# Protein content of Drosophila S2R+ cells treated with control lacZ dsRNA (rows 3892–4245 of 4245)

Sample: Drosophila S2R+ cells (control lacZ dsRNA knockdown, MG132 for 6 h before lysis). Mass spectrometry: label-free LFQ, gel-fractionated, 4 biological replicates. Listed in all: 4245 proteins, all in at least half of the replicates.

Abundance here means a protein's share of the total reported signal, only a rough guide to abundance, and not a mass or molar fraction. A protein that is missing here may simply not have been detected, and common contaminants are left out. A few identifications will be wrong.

Rank	Gene name	Accession	Protein	Abundance (ppm)	Detected in
3892	Hakai	M9PBE2	E3 ubiquitin-protein ligase Hakai	3.8	4/4
3893	CG1764	Q9VYF0	CG1764, isoform A	3.8	3/4
3894	Dmel\CG1418	A1Z823	PRA1 family protein	3.8	3/4
3895	CG33172	Q86B53	tRNA (34-2'-O)-methyltransferase regulator WDR6	3.8	4/4
3896	uri	Q9W148	Unconventional prefoldin RPB5 interactor-like protein	3.8	3/4
3897	Eph	Q8IMC2	Eph receptor tyrosine kinase, isoform B	3.8	4/4
3898	CG31601	Q8IMF0	Uncharacterized protein, isoform B	3.8	4/4
3899	pigs	Q9W3Y4	GAS2-like protein pickled eggs	3.8	3/4
3900	Dmel\CG3589	Q9W106	Peroxisomal leader peptide-processing protease	3.8	3/4
3901	mt:ATPase6	P00850	ATP synthase subunit a	3.8	3/4
3902	Kdm2	Q9VHH9	JmjC domain-containing histone demethylation protein 1	3.8	4/4
3903	CG1358-RB	Q7K1D7	CG1358, isoform A	3.7	4/4
3904	Hacd1	Q9VKD2	Very-long-chain (3R)-3-hydroxyacyl-CoA dehydratase	3.7	4/4
3905	Gcn5	Q9VTZ1	histone acetyltransferase	3.7	3/4
3906	Fdx1	P37193	Adrenodoxin-like protein 1, mitochondrial	3.7	4/4
3907	CG12393	Q9VMI6	Inositol phosphatase interacting protein, isoform A	3.7	4/4
3908	Upf3	Q9W1H3	FI21285p1	3.7	4/4
3909	CG1427-RC	A0A0C4DHG1	O-phosphoseryl-tRNA(Sec) selenium transferase	3.7	3/4
3910	Dnaaf5	Q8INF7	Dynein axonemal assembly factor 5	3.7	4/4
3911	Ssdp	Q9VEB9	Sequence-specific single-stranded DNA-binding protein, isoform A	3.7	4/4
3912	Rnb	Q9VAH2	LD33331p	3.7	4/4
3913	Dmel\CG3894	Q9W112	Neuralized-like protein 2	3.7	4/4
3914	CG2162-RB	Q9VZW2	CG2162, isoform A	3.6	3/4
3915	Dmel\CG3594	Q9W108	FI01540p	3.6	3/4
3916	CG2225	Q7KRS5	CG2225, isoform F	3.6	4/4
3917	asp	Q9VC45	Protein abnormal spindle	3.6	4/4
3918	CG3860	Q9W1D9	Oxysterol-binding protein	3.6	4/4
3919	Tmep	Q960F6	SD03655p	3.6	4/4
3920	CrebB	Q9VWW0	Cyclic AMP response element-binding protein B	3.6	3/4
3921	DMAP1	Q7K3D8	DNA methyltransferase 1-associated protein 1	3.6	4/4
3922	Ak1	Q8IQG9	Adenylate kinase 1	3.6	4/4
3923	Dmel\CG11710	Q8T921	AT04454p	3.6	4/4
3924	ssh	Q6NN85	Protein phosphatase Slingshot	3.6	4/4
3925	Uqcc1	Q9VRZ7	Ubiquinol-cytochrome c reductase complex assembly factor 1	3.6	4/4
3926	Blos4	Q9VTC2	Biogenesis of lysosome-related organelles complex 1 subunit 4	3.5	3/4
3927	mRpL28	Q9VMX0	Large ribosomal subunit protein bL28m	3.5	4/4
3928	Mocs2A	P0C919	Molybdopterin synthase sulfur carrier subunit	3.5	4/4
3929	CG7974	Q9W0A9	CG7974, isoform A	3.5	4/4
3930	Trl	Q08605	Transcription activator GAGA	3.5	4/4
3931	Dmel\CG10337	Q9VIU0	ascorbate ferrireductase (transmembrane)	3.5	4/4
3932	retm	Q9VMD6	Protein real-time	3.5	3/4
3933	spd-2	Q9VV79	BcDNA.LD24702	3.5	4/4
3934	Uvrag	Q9VK07	UV radiation resistance-associated gene protein	3.5	3/4
3935	Jarid2	Q9VT00	Jumonji, AT rich interactive domain protein 2	3.5	4/4
3936	Afti	Q9VFK5	Aftiphilin, isoform B	3.4	3/4
3937	Dmel\CG15814	Q9VX13	FI05221p	3.4	4/4
3938	CHES-1-like	M9PDZ5	Checkpoint suppressor homologue, isoform C	3.4	4/4
3939	CG13364	Q9XZS3	Translation machinery-associated protein 7 homolog	3.4	4/4
3940	CG4908	Q9VL22	CG4908, isoform A	3.4	3/4
3941	sbb	Q9N693	Brakeless-B	3.4	4/4
3942	sktl	Q9W2R3	Phosphatidylinositol 4-phosphate 5-kinase type-1 sktl	3.4	4/4
3943	CG44251	A0A0B4LGA9	Uncharacterized protein, isoform B	3.3	3/4
3944	MFS16	Q9W2I6	Major facilitator superfamily transporter 16, isoform A	3.3	4/4
3945	tra2	P19018	Transformer-2 sex-determining protein	3.3	2/4
3946	Syx17	Q9VZC9	GH06387p	3.3	4/4
3947	Syf2	Q9V5Q4	Pre-mRNA-splicing factor Syf2	3.3	4/4
3948	cu	A8JQX3	Nocturnin	3.3	3/4
3949	arm	P18824	Armadillo segment polarity protein	3.2	3/4
3950	Cdc27	Q9VS37	Cell division cycle 27 ortholog, isoform A	3.2	2/4
3951	bonsai	Q8WTC1	Small ribosomal subunit protein uS15m	3.2	4/4
3952	Asx	Q9V727	Polycomb group protein Asx	3.2	4/4
3953	Sin	E1JI58	Sex-lethal interactor, isoform C	3.2	2/4
3954	PMP34	Q9VZD9	Peroxisomal membrane protein 34, isoform A	3.2	3/4
3955	Ibf1	A0A0B4LGV6	Insulator binding factor 1, isoform B	3.2	4/4
3956	Dmac2	Q9VPC1	Distal membrane arm assembly component 2	3.2	4/4
3957	Ssl1	Q9VNP8	General transcription factor IIH subunit	3.1	4/4
3958	Hsp22	P02515	Heat shock protein 22	3.1	3/4
3959	raskol	Q8T498	Ras GTPase-activating protein raskol	3	4/4
3960	BcDNA:GH03108	Q9W0X8	DnaJ homolog subfamily C member 21	3	4/4
3961	Arglu1	Q9VL63	Arginine and glutamate-rich protein 1	3	4/4
3962	CYLD	Q8IPC3	Cylindromatosis ortholog, isoform B	3	4/4
3963	Dmel\CG11436	Q9W4J6	LD19190p	3	3/4
3964	Sf3b5	Q9VHI4	Splicing factor 3B subunit 5	3	3/4
3965	Lpt	A0A0B4LGG6	Lost PHDs of trr, isoform B	3	4/4
3966	mRpS33	Q9VEV5	Mitochondrial ribosomal protein S33	2.9	4/4
3967	Gpkow	Q9VES0	FI23980p1	2.9	4/4
3968	ksr	Q24171	AT08303p	2.9	4/4
3969	CdGAPr	Q9VIS1	GTPase-activating protein CdGAPr	2.9	4/4
3970	Dmel\CG31705	Q9VKG4	BcDNA.GH07269	2.9	2/4
3971	Dmel\CG8060	A1ZAE2	BTB domain-containing protein	2.9	4/4
3972	roq	Q9VV48	RING-type E3 ubiquitin transferase	2.9	2/4
3973	dup	Q7JVY2	Double parked, isoform A	2.9	4/4
3974	cactin	Q9VR99	Splicing factor Cactin	2.9	3/4
3975	COX7A	Q9VHS2	Cytochrome c oxidase subunit 7A, mitochondrial	2.9	3/4
3976	mei-38	Q9W584	FI07204p	2.9	4/4
3977	CG17807	Q9W232	Fe2OG dioxygenase domain-containing protein	2.9	4/4
3978	FucTB	Q9VLC1	Alpha-(1,3)-fucosyltransferase B	2.9	2/4
3979	CG9147	Q9VMI0	CG9147, isoform A	2.9	4/4
3980	rdgB	P43125	Protein retinal degeneration B	2.9	3/4
3981	mbm	Q9VPM5	Protein mushroom body miniature	2.8	4/4
3982	prg	Q9VLK8	Zinc finger protein piragua	2.8	4/4
3983	Septin5	Q7KLG8	Septin	2.8	3/4
3984	CG6479-RB	M9PFY2	CG6479, isoform C	2.8	4/4
3985	CG7824-RC	Q9VAF3	CG7824, isoform A	2.8	2/4
3986	gzl	Q9VI20	E3 ubiquitin-protein ligase Godzilla	2.8	4/4
3987	ND-B15	Q6IDF5	NADH dehydrogenase (Ubiquinone) B15 subunit	2.8	4/4
3988	mRpL1	Q9VHT5	Large ribosomal subunit protein uL1m	2.8	3/4
3989	Dmel\CG17597	Q9VJ44	propanoyl-CoA C-acyltransferase	2.8	2/4
3990	Dpm3	Q2PDR0	Dolichol-phosphate mannosyltransferase subunit 3	2.8	4/4
3991	Pof	Q9W123	Protein painting of fourth	2.7	2/4
3992	Spn	M9ND28	Spinophilin, isoform F	2.7	3/4
3993	loj	Q9VRU2	LD30746p	2.7	4/4
3994	Slc45-1	Q9VSV1	LP09277p	2.7	4/4
3995	IntS14	Q9VPY0	Integrator complex subunit 14	2.7	4/4
3996	Mondo	Q8INT6	FI20159p1	2.7	2/4
3997	cta	P25157	Guanine nucleotide-binding protein subunit alpha homolog	2.6	4/4
3998	CG3797	Q9VVW2	CG3797, isoform A	2.6	2/4
3999	anon-WO0172774.52	Q9VTY5	RH33377p	2.6	4/4
4000	CG6852	Q9VVT6	CG6852, isoform A	2.6	3/4
4001	msl-3	P50536	Protein male-specific lethal-3	2.6	4/4
4002	peo	Q7K4V4	Protein pendolino	2.6	4/4
4003	Dmel\CG12012	Q9VZP9	Membrane protein BRI3	2.6	4/4
4004	Fem-1	A1ZBY1	Protein fem-1 homolog B	2.6	4/4
4005	PQBP1	Q9VBY6	LD40504p	2.6	3/4
4006	Dmel\CG6357	A1Z9I0	Cathepsin propeptide inhibitor domain-containing protein	2.6	3/4
4007	Polr2M	Q9VDY6	RNA polymerase II subunit M	2.5	4/4
4008	CG34039-RA	A8E6W0	IP19808p	2.5	3/4
4009	Dmel\CG10979	Q9VNI5	LD10772p	2.5	4/4
4010	jub	Q9VY77	LIM domain-containing protein jub	2.5	3/4
4011	CG10353-RC	Q9VYS8	Anoctamin	2.5	3/4
4012	CG33331	Q8INF2	Phosphatidate cytidylyltransferase, mitochondrial	2.5	4/4
4013	Hsp70Bbb/Hsp70Bb/Hsp70Bc/…	Q9VG58	Major heat shock 70 kDa protein Bbb	2.5	4/4
4014	roh	Q0E8X7	Reduction of Rh1, isoform A	2.5	4/4
4015	CG5516	Q9VF05	CG5516, isoform A	2.5	4/4
4016	Ubc2	P52485	Ubiquitin-conjugating enzyme E2-24 kDa	2.4	2/4
4017	Idgf2	Q9V3D4	Chitinase-like protein Idgf2	2.4	3/4
4018	Taf13	Q9VIP1	Transcription initiation factor TFIID subunit 13	2.4	3/4
4019	U3-55K	Q8MSW9	LD17611p	2.4	4/4
4020	FAM21	A1ZBW7	WASH complex subunit 2	2.4	4/4
4021	Wdr20	Q9VBC4	WD repeat-containing protein 20 homolog	2.4	4/4
4022	Idgf6	Q23997	Imaginal disk growth factor 6	2.4	2/4
4023	CG5276	Q9VGN8	CG5276 protein	2.4	2/4
4024	mRpS18B	Q9VIN9	Small ribosomal subunit protein mS40	2.4	3/4
4025	CG9795-RD	Q86BB1	CG9795, isoform F	2.4	2/4
4026	Atg6	Q9VCE1	Beclin-1-like protein	2.4	2/4
4027	Gs2	P20478	Glutamine synthetase 2 cytoplasmic	2.4	4/4
4028	yuri	Q9V435	Yuri gagarin, isoform B	2.4	4/4
4029	Galt	Q9VMA2	Probable galactose-1-phosphate uridylyltransferase	2.4	4/4
4030	path	Q9VT04	Proton-coupled amino acid transporter-like protein pathetic	2.4	2/4
4031	Graf	X2JDY8	Rho GTPase-activating protein Graf	2.4	4/4
4032	Srp9	Q9VSC1	Signal recognition particle 9 kDa protein	2.4	4/4
4033	MICAL-like	Q9VU34	LD45758p	2.4	4/4
4034	Dmel\CG3548	Q9W140	Regulatory protein zeste	2.3	4/4
4035	LIMK1	Q8IR79	LIM domain kinase 1	2.3	2/4
4036	Dmel\CG17841	Q9V3S7	BcDNA.GH12326	2.3	4/4
4037	xit	Q9W3V8	Probable dolichyl pyrophosphate Glc1Man9GlcNAc2 alpha-1,3-glucosyltransferase	2.3	4/4
4038	CG1628	Q9W2T2	CG1628, isoform C	2.3	4/4
4039	Tbp	P20227	TATA-box-binding protein	2.3	3/4
4040	anon-35Fc	Q9V3I6	BOS complex subunit TMEM147	2.3	2/4
4041	Brf	Q9VEL2	Brf, isoform A	2.3	4/4
4042	Pex23	Q9VWB0	Tectonin beta-propeller repeat-containing protein	2.3	4/4
4043	CG5742	Q7K3G2	CG5742, isoform A	2.3	4/4
4044	CG9323	Q8SWT2	CG9323, isoform A	2.2	2/4
4045	Dmel\CG6985	Q9VCU8	LD15939p	2.2	2/4
4046	CanB2/CanB	Q24214	Calcineurin subunit B type 2	2.2	2/4
4047	CG7860	Q9VXT7	Probable isoaspartyl peptidase/L-asparaginase CG7860	2.2	3/4
4048	FIG4	Q9VR06	FIG4 phosphoinositide 5-phosphatase	2.2	2/4
4049	Trf2	Q8T052	TATA box-binding protein-like 1	2.2	3/4
4050	CG43320	Q9VB06	HSPB1 associated protein 1	2.2	4/4
4051	CG8289	X2JFW6	CG8289, isoform B	2.2	4/4
4052	Clp	Q9VPT8	Cleavage and polyadenylation specificity factor subunit 4	2.2	2/4
4053	comt	P46461	Vesicle-fusing ATPase 1	2.2	3/4
4054	CG2811	Q9W0Y2	Putative gamma-glutamylcyclotransferase CG2811	2.2	3/4
4055	Mf	Q70VI1	Mf4 protein	2.2	4/4
4056	Rsf1	Q24491	RNA-binding protein Rsf1	2.2	4/4
4057	CG4452	Q9VSW7	CG4452, isoform A	2.2	4/4
4058	E(var)3-9	Q9VHJ3	Enhancer of variegation 3-9	2.1	4/4
4059	CG8668	Q9VLS8	CG8668, isoform A	2.1	2/4
4060	WASp	Q86B74	WASp, isoform C	2.1	2/4
4061	PDZ-GEF	B7Z026	Dizzy isoform CII	2.1	4/4
4062	D12	Q9VLL1	D12	2.1	4/4
4063	CG14304-RB	D0IQF4	MIP13644p	2	2/4
4064	Arp6	P45890	Actin-related protein 6	2	2/4
4065	CG6700	Q9VKP5	CG6700, isoform A	2	3/4
4066	tgo	O15945	Aryl hydrocarbon receptor nuclear translocator homolog	2	4/4
4067	esc	Q24338	Polycomb protein esc	2	2/4
4068	Dmel\CG14210	Q9VWF8	Coiled-coil domain-containing protein 86	2	4/4
4069	mRpS25	Q9VY28	Small ribosomal subunit protein mS25	2	4/4
4070	CG4896	Q8IPW6	CG4896, isoform K	2	4/4
4071	CG15362	Q9VQ59	Adenosine 5'-monophosphoramidase HINT3	2	3/4
4072	CG5880-RA	Q9VB73	Palmitoyltransferase	2	4/4
4073	Sap30	Q9VXB3	Histone deacetylase complex subunit SAP30 homolog	2	4/4
4074	EG:65F1.1	M9PGB8	CG4293, isoform E	1.9	2/4
4075	Max	P91664	Protein max	1.9	4/4
4076	Ncoa6	Q9VMS2	Nuclear receptor coactivator 6, isoform C	1.9	4/4
4077	CG9422-RC	Q0E9N4	CG9422, isoform A	1.9	2/4
4078	step	Q9V9Q6	AT16263p	1.9	4/4
4079	Lsm12a	Q9VYR0	LSM12 homolog A	1.9	2/4
4080	CG7231-RD	Q8MQP2	CG7231, isoform C	1.9	4/4
4081	CG13601	Q9VCG3	Putative OPA3-like protein CG13603	1.8	2/4
4082	Fibp	Q9VW45	Fibp, isoform B	1.8	4/4
4083	CG13191	Q6IGM9	LYR motif-containing protein 2	1.8	4/4
4084	Dmel\CG15525	Q9VAC7	MIP04834p	1.8	4/4
4085	Yeti	Q8SXI2	Craniofacial development protein 1	1.8	2/4
4086	S1P	Q9VP10	Membrane-bound transcription factor site-1 protease	1.8	3/4
4087	CG7029	A0A0B4KH73	CG7029, isoform G	1.7	2/4
4088	Sugb	B7Z0G4	FI11563p	1.7	4/4
4089	Tsf3	A1ZAC0	Transferrin	1.7	2/4
4090	CG9561	Q0IGP7	SD20656p	1.7	4/4
4091	MCPH1	A1Z8Q7	Microcephalin, isoform A	1.7	4/4
4092	Mical	Q86BA1	[F-actin]-monooxygenase Mical	1.7	4/4
4093	Catsup	Q9V3A4	Protein catecholamines up	1.7	3/4
4094	fs(1)K10	P13468	DNA-binding protein K10	1.6	2/4
4095	SCCRO4	Q9VWB1	DCN1-like protein 4	1.6	2/4
4096	rno	Q7YZH1	PHD finger protein rhinoceros	1.6	4/4
4097	CG13773	Q9VM72	RNA polymerase I subunit F	1.6	4/4
4098	RIOK1	Q9VTL5	Serine/threonine-protein kinase RIO1	1.6	4/4
4099	Sem1	Q9VM46	Probable 26S proteasome complex subunit sem1	1.6	4/4
4100	Taf12	P49905	Transcription initiation factor TFIID subunit 12	1.6	3/4
4101	CG16833	M9NCT3	Tubulin tyrosine ligase-like 4A, isoform K	1.6	2/4
4102	Tim10	Q9W2D6	Mitochondrial import inner membrane translocase subunit Tim10	1.6	2/4
4103	TRAM	Q9W5C2	Translocating chain-associated membrane protein	1.5	4/4
4104	Tnks	Q9VBP3	Poly [ADP-ribose] polymerase tankyrase	1.5	3/4
4105	ana1	Q9VC64	Anastral spindle 1, isoform A	1.5	4/4
4106	CG3817	Q9VFE6	RRP15-like protein	1.5	2/4
4107	lmgB	Q9VLJ5	AT07979p2	1.5	4/4
4108	ste14	Q9VU37	Protein-S-isoprenylcysteine O-methyltransferase	1.5	2/4
4109	Polr2K	Q6IGE3	DNA-directed RNA polymerases I, II, and III subunit RPABC4	1.5	4/4
4110	Ip6k	Q961X0	Kinase	1.5	4/4
4111	CG33090	Q7KT91	Non-lysosomal glucosylceramidase	1.5	3/4
4112	inc	Q9W579	Insomniac, isoform B	1.5	2/4
4113	CG12112-RA	M9PE13	Uncharacterized protein, isoform B	1.5	2/4
4114	lsn	Q9VD72	Vacuolar-sorting protein SNF8	1.5	2/4
4115	Sin1	Q9V719	Stress-activated map kinase-interacting protein 1	1.5	2/4
4116	Roc1a	Q9W5E1	RING-box protein 1A	1.5	2/4
4117	CG11454	Q9VPK4	RRM domain-containing protein	1.4	2/4
4118	beta4GalT7	Q9VBZ9	Beta-1,4-galactosyltransferase 7	1.4	3/4
4119	Atg1	Q9VU14	Autophagy-related 1, isoform A	1.4	2/4
4120	CG12258	Q9VF83	LD33178p	1.4	4/4
4121	CG7701	A8DY98	Uncharacterized protein, isoform D	1.4	4/4
4122	ssp3	X2J6U8	Short spindle 3, isoform B	1.4	2/4
4123	CG30389	Q0E901	Uncharacterized protein, isoform A	1.4	4/4
4124	MrgBP	Q7K003	MRG/MORF4L binding protein	1.4	4/4
4125	B4	Q9VJX3	B4, isoform A	1.4	4/4
4126	kuz	Q59DZ3	ADAM10 endopeptidase	1.4	4/4
4127	CG5390-RA	Q9VL01	CG5390, isoform A	1.4	3/4
4128	mRpS7	Q9VKX4	Small ribosomal subunit protein uS7m	1.4	2/4
4129	Su(z)2	P25172	Protein suppressor 2 of zeste	1.4	3/4
4130	CG11342	Q9VZD2	Probable RNA methyltransferase CG11342	1.4	2/4
4131	CG15447	Q9VRE4	LD23009p	1.3	4/4
4132	Tgi	Q8IQJ9	RE45537p	1.3	2/4
4133	Kdm4B	Q9V6L0	Probable lysine-specific demethylase 4B	1.3	4/4
4134	Golgin104	Q9VV40	Golgin 104	1.3	2/4
4135	bbx	O61348	Bobby sox	1.3	2/4
4136	Dmel\CG11030	Q9VMM7	FI04466p	1.3	2/4
4137	Dmel\CG15047	Q9VWS7	MIP23504p	1.3	4/4
4138	CG4662	E1JIQ4	CG4662, isoform C	1.3	2/4
4139	CaMKI	Q0KIF7	Calcium/calmodulin-dependent protein kinase I, isoform H	1.3	3/4
4140	Pp2C1	Q9W4H8	LD34192p	1.3	2/4
4141	gb	Q9VB75	GH08870p	1.3	4/4
4142	temp	Q9W501	LD45906p	1.3	2/4
4143	unc-5	Q95TU8	Netrin receptor unc-5	1.3	4/4
4144	Dmel\CG11307	B5RJJ4	LD14019p	1.3	2/4
4145	sm	Q7JMZ7	Smooth protein	1.3	4/4
4146	drn	Q9VHF4	Doctor no, isoform B	1.3	3/4
4147	pug	O96553	C-1-tetrahydrofolate synthase, cytoplasmic	1.3	4/4
4148	CG7943	Q7K483	CG7943, isoform A	1.3	2/4
4149	CG4617	Q9W3S4	CG4617, isoform A	1.3	3/4
4150	robo2	Q9VQ08	FI23903p1	1.3	3/4
4151	Spase12	Q9VAL0	Signal peptidase complex subunit 1	1.2	2/4
4152	Set2	Q9VYD1	Histone-lysine N-methyltransferase Set2	1.2	3/4
4153	CG4230	Q9VMU1	CG4230, isoform A	1.2	2/4
4154	ytr	Q9W1I6	U4/U6.U5 small nuclear ribonucleoprotein 27 kDa protein	1.2	4/4
4155	chico	Q9XTN2	Insulin receptor substrate 1	1.2	3/4
4156	Mvl	P49283	Protein Malvolio	1.2	2/4
4157	Tpt	Q86BH3	2'-phosphotransferase	1.2	2/4
4158	CG42271	Q9VY47	phosphatidylinositol-3,4-bisphosphate 4-phosphatase	1.2	3/4
4159	CG5577	Q8SXC0	CG5577, isoform A	1.2	4/4
4160	Dmel\CG14483	Q4QPR8	GEO10187p1	1.2	3/4
4161	CG10274	A8JNL9	Uncharacterized protein	1.2	3/4
4162	hipk	M9PDR2	Homeodomain interacting protein kinase, isoform C	1.2	3/4
4163	BCL7-like	O76857	BCL7-like	1.1	4/4
4164	CG34163	M9PDA5	Uncharacterized protein, isoform B	1.1	2/4
4165	FER	P18106	Tyrosine-protein kinase Fer	1.1	4/4
4166	CG7457	Q9VSA4	Tonsoku-like protein	1.1	2/4
4167	Tcs6	E1JIY8	L antigen family member 3	1.1	3/4
4168	CG18292-RA	Q9VZ27	CDK2-associated protein 1, isoform A	1.1	4/4
4169	TfIIA-S	P52656	Transcription initiation factor IIA subunit 2	1.1	4/4
4170	Pex1	Q9VUC7	Peroxisomal ATPase PEX1	1.1	4/4
4171	Ggamma1	P38040	Guanine nucleotide-binding protein subunit gamma-1	1.1	4/4
4172	Dmel\CG12301	Q9VUR2	LD31322p	1.1	2/4
4173	CG9636	Q7KSV7	CG9636, isoform D	1.1	4/4
4174	Dmel\CG9799	Q9VFV8	LD47749p	1.1	2/4
4175	Spindly	Q9VQS4	Spindly	1.1	2/4
4176	Dmel\CG42336	Q7JWT7	AT13707p	1.1	3/4
4177	idc	Q9VDQ3	Identity crisis	1	4/4
4178	CG7692	X2JD11	CG7692, isoform C	1	2/4
4179	Vha68-1	P48602	V-type proton ATPase catalytic subunit A isoform 1	1	2/4
4180	meigo	Q9VDD7	Solute carrier family 35 member B1 homolog	1	4/4
4181	mRpS10	Q9VFB2	Small ribosomal subunit protein uS10m	1	3/4
4182	NiPp1	Q9V7W9	Nuclear inhibitor of protein phosphatase 1	1	4/4
4183	Lrch	Q960C5	Leucine-rich repeat and calponin homology domain-containing protein	0.99	3/4
4184	Muted	Q0KI28	Biogenesis of lysosome-related organelles complex 1 subunit 5	0.98	2/4
4185	Dmel\CG12713	Q9VUU6	CDAN1-interacting nuclease 1	0.97	2/4
4186	Dmel\CG17385	Q4V6X9	IP01247p	0.93	2/4
4187	Orc2	Q24168	Origin recognition complex subunit 2	0.93	2/4
4188	Dmel\CG11696	Q9VYX2	LD18373p	0.91	4/4
4189	CG18490	Q9VTH2	FI22313p1	0.9	4/4
4190	EG:100G10.1	O76861	EG:100G10.1 protein	0.88	3/4
4191	C1GalTA	Q7K237	Glycoprotein-N-acetylgalactosamine 3-beta-galactosyltransferase 1	0.87	2/4
4192	baz	Q9VX75	Bazooka, isoform A	0.86	3/4
4193	caly	Q7K5N4	Ubiquitin carboxyl-terminal hydrolase calypso	0.85	4/4
4194	Dmel\CG6443	Q9VKR2	Replication termination factor 2	0.83	2/4
4195	mld	A0A0B4K6J3	Molting defective, isoform F	0.81	4/4
4196	tay	X2JC54	Tay bridge, isoform D	0.81	4/4
4197	Dmel\CG13373	Q9W5G0	LD08762p	0.77	3/4
4198	Dmel\CG10465	Q7JZ62	RE57120p	0.73	2/4
4199	Mcr	Q9VLT3	LD23292p	0.73	2/4
4200	Jheh1	Q7JRC3	Juvenile hormone epoxide hydrolase 1	0.7	2/4
4201	mus304	Q9VVN4	ATR-interacting protein mus304	0.69	4/4
4202	l(1)G0232	Q59E68	Protein tyrosine phosphatase Meg2, isoform F	0.68	2/4
4203	Mau2	Q9VFC0	MAU2 chromatid cohesion factor homolog	0.66	2/4
4204	CG1161	Q59E06	CG1161, isoform C	0.66	3/4
4205	CG5986	Q9VCE2	CG5986, isoform A	0.65	4/4
4206	Dmel\CG16986	Q9VZZ5	GEO12033p1	0.65	3/4
4207	Dmel\CG2202	Q9VZ63	RE22038p	0.64	4/4
4208	l(2)k05819	Q7KU45	Lethal (2) k05819, isoform C	0.63	4/4
4209	RhoGEF4	Q8IQ85	Rho guanine nucleotide exchange factor 4, isoform B	0.59	2/4
4210	tna	Q7JR52	LD16921p	0.59	2/4
4211	PIG-B	Q9VZM5	GPI mannosyltransferase 3	0.59	3/4
4212	Tsp	Q8T0I9	GH27479p	0.57	2/4
4213	CG43427	Q0KIC3	Uncharacterized protein CG43427	0.56	4/4
4214	Usp30	Q9W462	Ubiquitin carboxyl-terminal hydrolase 30 homolog	0.55	3/4
4215	orion	Q9W3M4	LD24308p	0.55	2/4
4216	Gem2	Q9VVX0	Gem-associated protein 2	0.55	3/4
4217	Ankrd11	Q8T0E7	LD07457p	0.55	2/4
4218	CG6144	Q9VKU5	CG6144, isoform B	0.53	3/4
4219	Tdg	Q9V4D8	G/T mismatch-specific thymine DNA glycosylase	0.53	2/4
4220	CG1383	A1Z745	polynucleotide adenylyltransferase	0.53	2/4
4221	CG10681	Q9VTY4	KxDL motif-containing protein CG10681	0.53	2/4
4222	Dmel\CG1824	Q9VYL5	Mitochondrial potassium channel ATP-binding subunit	0.52	4/4
4223	CG11902	Q9VBR8	Zinc finger protein Xfin	0.49	3/4
4224	Dmel\CG11257	A1ZBK6	FI21247p1	0.45	2/4
4225	CG8468	Q7K1L4	CG8468, isoform A	0.45	2/4
4226	Hacd2	Q9VJX8	Very-long-chain (3R)-3-hydroxyacyl-CoA dehydratase	0.41	2/4
4227	CRIF	Q9VP13	CR6-interacting factor	0.41	4/4
4228	Prosap	A0A0B4LF25	Prosap, isoform E	0.41	2/4
4229	Rrp47	Q9VXL4	Nuclear nucleic acid-binding protein C1D	0.39	3/4
4230	EG:100G10.8	Q9W4W3	CG2694, isoform B	0.39	3/4
4231	Pgant9	Q8MRC9	Putative polypeptide N-acetylgalactosaminyltransferase 9	0.39	4/4
4232	oys	Q6NN55	Lysophospholipid acyltransferase 6	0.38	2/4
4233	lilli	Q9VQI9	AF4/FMR2 family member lilli	0.38	2/4
4234	br	Q01295	Broad-complex core protein isoforms 1/2/3/4/5	0.38	2/4
4235	Hexim	Q9VFH2	HEXIM ortholog, isoform A	0.37	2/4
4236	Nin	P11929	Ninein homolog	0.35	2/4
4237	pie	Q9VKW2	Pineapple eye protein	0.32	4/4
4238	CG9154	Q9VMH7	Protein-lysine N-methyltransferase CG9154	0.29	3/4
4239	CG5961	Q9VG61	CG5961, isoform A	0.25	2/4
4240	CG30421-RA	A0A0B4LGJ1	Ubiquitin specific protease 15/31, isoform B	0.25	2/4
4241	Taf10	Q9U5W9	Transcription initiation factor TFIID subunit 10	0.24	2/4
4242	Blos3	A8JNV4	Biogenesis of lysosome-related organelles complex 1 subunit 3	0.24	2/4
4243	CG5694	Q9VL20	CG5694, isoform A	0.23	2/4
4244	out	Q9V3F9	BcDNA.LD28120	0.17	2/4
4245	dik	Q9VWZ1	Diskette	0.15	2/4